rpe, Ribulose-phosphate 3-epimerase in Escherichia coli [P0AG07]

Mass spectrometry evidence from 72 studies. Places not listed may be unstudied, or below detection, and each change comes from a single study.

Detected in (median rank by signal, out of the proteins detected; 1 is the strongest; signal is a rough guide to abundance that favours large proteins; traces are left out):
biofilm — no. 540 of 2100 (2 studies, 470 to 600)
cultured cells (Escherichia coli with Escherichia virus T7) — no. 660 of 2700 (1 study)
cultured cells (Escherichia coli with Piromyces finnis) — no. 500 of 1600 (1 study)
cultured cells — no. 590 of 1700 (62 studies, middle half 420 to 730)
adhered cells — no. 510 of 1000 (1 study)
cultured cells (Escherichia coli with Escherichia phage hildybeyeler) — no. 780 of 2400 (1 study)
cultured cells (Escherichia coli with Eggerthella lenta) — no. 650 of 1300 (1 study)

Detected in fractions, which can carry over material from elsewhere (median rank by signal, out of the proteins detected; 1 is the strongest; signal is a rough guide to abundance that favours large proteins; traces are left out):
cultured cells, soluble high molecular weight fraction — no. 190 of 1800 (1 study)
cultured cells, insoluble fraction — no. 500 of 2100 (1 study)
culture medium (Escherichia phage lambda with Escherichia coli) — no. 430 of 1500 (1 study)

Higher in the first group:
periplasmic hGH production (DsbA signal peptide) vs empty vector [Escherichia coli W3110 Δrha cells carrying a rhamnose-inducible expression vector, grown in LB]: 2.8-fold (n=3)
fur ryhB double deletion vs wild type, anaerobic growth [Escherichia coli K-12 MG1655 cells grown in MOPS glucose minimal medium]: 2-fold (n=3)
exponential phase vs lag phase [Escherichia coli K-12 DH5α cells grown in M9LB medium]: 1.5-fold (n=3)
K4M* strain vs K4e parental strain [engineered formatotrophic Escherichia coli K4 strains]: 1.8-fold (n=3)
evolved K4Me1 vs K4e parental strain [engineered formatotrophic Escherichia coli K4 strains]: 2-fold (n=3)
EPEC-0 infection (2 h) vs uninfected [human SNU-C5 colorectal cancer cells]: 14-fold (n=2)
EPEC-1 infection (2 h) vs uninfected [human SNU-C5 colorectal cancer cells]: 60-fold (n=2)
EPEC-2 infection (2 h) vs uninfected [human SNU-C5 colorectal cancer cells]: 52-fold (n=2)
EPEC-1 TirAA infection (2 h) vs uninfected [human SNU-C5 colorectal cancer cells]: 74-fold (n=2)

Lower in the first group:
valine added vs no addition, editing-deficient IleRS [Escherichia coli K-12 cells]: 1.9-fold (n=4)
90 min outgrowth vs stationary phase (0 min) [Escherichia coli K-12 cells growing in LB]: 20-fold (n=2)
sdsR deletion vs wild type [Escherichia coli K-12 MG1655 cells grown in Gutnick minimal medium and nitrogen-starved for 24 h]: 1.4-fold (n=3)
2,2'-dipyridyl (iron chelation) vs no chelator, in tusA deletion [Escherichia coli BW25113 cells grown anaerobically in LB with nitrate]: 2-fold (n=3)

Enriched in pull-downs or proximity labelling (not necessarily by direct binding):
phosphohistidine analog probe pull-down vs methyl control probe pull-down [photoaffinity probe streptavidin pull-downs from Escherichia coli K-12 lysate]: 3.4-fold (n=3)